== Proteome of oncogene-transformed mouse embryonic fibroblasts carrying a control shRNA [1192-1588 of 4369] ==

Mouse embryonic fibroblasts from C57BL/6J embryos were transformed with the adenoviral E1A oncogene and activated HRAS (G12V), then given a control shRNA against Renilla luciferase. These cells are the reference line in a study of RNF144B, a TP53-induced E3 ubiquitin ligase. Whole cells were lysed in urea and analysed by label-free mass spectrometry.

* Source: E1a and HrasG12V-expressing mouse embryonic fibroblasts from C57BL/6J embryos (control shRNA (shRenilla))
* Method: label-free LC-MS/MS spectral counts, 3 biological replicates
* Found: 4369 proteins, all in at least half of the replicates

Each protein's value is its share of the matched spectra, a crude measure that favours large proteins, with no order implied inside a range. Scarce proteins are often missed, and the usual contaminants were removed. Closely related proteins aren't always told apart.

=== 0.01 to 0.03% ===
* Acads
* Acta1
* Actl6a
* Ada
* Add1
* Adprh
* Ahcyl1
* Akt1
* Alad
* Alyref
* Ank2
* Anxa11
* Ap3m1
* Aprt
* Aqr
* Arfgef2
* Arhgdib
* Arhgef7
* Arid1a
* Arl8b
* Arpc3
* Asph
* Atp5pb
* Atp6v0a1
* Atp6v1e1
* Baz1b
* Bcap31
* Bcas2
* Bcat1
* Blmh
* Blvra
* Brd2
* Brix1
* Cacybp
* Capns1
* Capza1
* Carm1
* Casp7
* Cavin1
* Cbl
* Cbx3
* Cc2d1b
* Ccdc93
* Cd44
* Cdc23
* Cdc27
* Cdk11b
* Cdkn2aip
* Cfl2
* Chaf1b
* Chd1
* Chmp4b
* Cip2a
* Clasp2
* Cmas
* Cnot10
* Cnpy2
* Cope
* Copg2
* Coro1b
* Coro1c
* Cpne3
* Cpox
* Cpsf3
* Creld2
* Csk
* Csnk1a1
* Csnk2b
* Csrp1
* Csrp2
* Cstf1
* Ctnnb1
* Ctsd
* Cttnbp2nl
* Dazap1
* Dcaf1
* Dcxr
* Ddi2
* Ddost
* Ddx41
* Ddx47
* Dek
* Dennd10
* Dhrs13
* Dhrs7b
* Dimt1
* Dis3l2
* Dlst
* Dnajc10
* Dnajc2
* Dock1
* Dpysl3
* Dvl2
* Eed
* Eef1b
* Eefsec
* Eif1
* Eif2b5
* Eif3g
* Eif3k
* Eif4e
* Eloa
* Eloc
* Elp3
* Elp4
* Emd
* Eml4
* Epha2
* Ephx1
* Ercc6l
* Ero1a
* Ewsr1
* Fabp5
* Fam107b
* Fam50a
* Far1
* Fdps
* Fermt2
* Fkbp15
* Fkbp3
* Ftl1
* Gcc2
* Gclm
* Gemin6
* Glo1
* Gls
* Gnb2
* Gnl1
* Gnl3
* Golga2
* Gphn
* Grb10
* Gripap1
* Gstm5
* Gstp1
* Gtf2b
* Gtf2e2
* Gtf3c1
* H1-2
* H2ax
* Hadhb
* Hdac6
* Heatr3
* Heatr6
* Hip1
* Hmox1
* Hmox2
* Hpcal1
* Hs1bp3
* Hspbp1
* Hspe1
* Iars2
* Idh1
* Igbp1
* Ilk
* Ilkap
* Inppl1
* Ipo8
* Irf2bp1
* Itpa
* Jmjd6
* Jpt2
* Kdm1a
* Khdrbs1
* Klhl22
* Lancl1
* Letm1
* Lgals3
* Lman1
* Lmnb2
* Lnpep
* Lnpk
* Lrpap1
* Ltv1
* Luc7l3
* Lyar
* Lzic
* Macroh2a1
* Mad1l1
* Magoh
* Map2k1
* Map2k4
* Me2
* Med1
* Memo1
* Mia3
* Mpp1
* Mre11
* Mrps22
* Msto1
* Myo5a
* Myo6
* Naa10
* Ndrg3
* Ndufv1
* Nherf1
* Nif3l1
* Nit2
* Nle1
* Nln
* Nme2
* Nmt2
* Nob1
* Nol11
* Nol6
* Nrk
* Nudt5
* Nufip2
* Nup37
* Nup62
* Nup85
* Oxct1
* P4ha1
* Pacsin2
* Pals2
* Park7
* Parn
* Pcid2
* Pcmt1
* Pcnp
* Pcyt1a
* Pcyt2
* Pdcl3
* Pepd
* Pex19
* Pfkl
* Phf3
* Pik3r4
* Pkn2
* Plod3
* Pmpca
* Pola2
* Pold1
* Poldip2
* Poldip3
* Polr1a
* Ppfia1
* Ppib
* Ppil2
* Ppm1a
* Ppp1r8
* Ppp4r1
* Ppp6c
* Prdx5
* Prim1
* Prkaca
* Prp4k
* Prps1
* Prrc2b
* Psmb3
* Psmb6
* Psmd14
* Psmd9
* Psme2
* Psph
* Pter
* Ptges3
* Ptk2
* Pum2
* Pus1
* Pycr3
* Rab5c
* Rab6a
* Rabep1
* Rabggta
* Rad23b
* Rae1
* Raly
* Ranbp1
* Rbbp4
* Rbm10
* Rbm15
* Rbm8a
* Rcc1
* Rcn1
* Rela
* Relch
* Rfc3
* Riok1
* Ripk1
* Rnf40
* Rpl11
* Rpl13
* Rpl13a
* Rpl14
* Rpl19
* Rpl23
* Rpl23a
* Rpl24
* Rpl26
* Rpl30
* Rpl8
* Rplp2
* Rps13
* Rps14
* Rps16
* Rps18
* Rps19
* Rps24
* Rps26
* Rps7
* Rptor
* Rraga
* Rragc
* Rrs1
* S100a6
* Scp2
* Scrn1
* Sec24a
* Sec24c
* Sec24d
* Seh1l
* Senp3
* Sephs1
* Sh3gl1
* Sh3glb2
* Sik3
* Slc12a4
* Slc25a11
* Slc25a13
* Slc25a24
* Slc25a3
* Slc25a4
* Slc4a1ap
* Slfn9
* Slu7
* Snrnp40
* Snrpa
* Snrpd1
* Snu13
* Snx12
* Snx27
* Snx6
* Spag7
* Srprb
* Srrm1
* Srsf10
* Srsf2
* Srsf5
* Stk24
* Stmn1
* Stoml2
* Strn
* Stub1
* Sucla2
* Suclg1
* Suclg2
* Tbca
* Tcirg1
* Thoc1
* Thoc3
* Thumpd3
* Thyn1
* Timm50
* Tmed9
* Tmod3
* Tnpo2
* Tomm70
* Tra2a
* Tra2b
* Tsnax
* Tubg1
* Tubgcp3
* Twf2
* Txn
* Ube2k
* Ube2l3
* Ube2z
* Ubqln1
* Ufd1
* Ugp2
* Urb1
* Usp24
* Utp15
* Utp25
* Utp6
* Vac14
* Vapa
* Vps13c
* Vps26a
* Vps26b
* Vps36
* Vps45
* Vps51
* Vps53
* Vrk1
* Washc2
* Wdhd1
* Wdr11
* Xpot
* Yap1
* Ykt6
* Ywhag
* Zc3h14
* Zc3hc1
* Zcchc8
* Zwilch